SM 18:1;O2/24:1;O

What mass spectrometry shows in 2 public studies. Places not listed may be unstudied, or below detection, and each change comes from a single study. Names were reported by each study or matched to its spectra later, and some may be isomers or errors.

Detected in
  melanoma xenograft tumor (Homo sapiens with Mus musculus)	1 study
  blood plasma (Mus musculus)	1 study
  liver (Mus musculus)	1 study
  brain (Mus musculus)	1 study

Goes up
  plasma of mice bearing A375 human melanoma xenografts | long-chain triglyceride ketogenic diet vs control diet | 1.6-fold (n=11)
  plasma of mice bearing A375 human melanoma xenografts | LCT-MCT ketogenic diet vs control diet | 1.6-fold (n=10)
  plasma of mice bearing WM3000 human melanoma xenografts | long-chain triglyceride ketogenic diet vs control diet | 1.6-fold (n=12)
  plasma of mice bearing WM3000 human melanoma xenografts | LCT-MCT ketogenic diet vs control diet | 1.7-fold (n=12); this study has 4 more such comparisons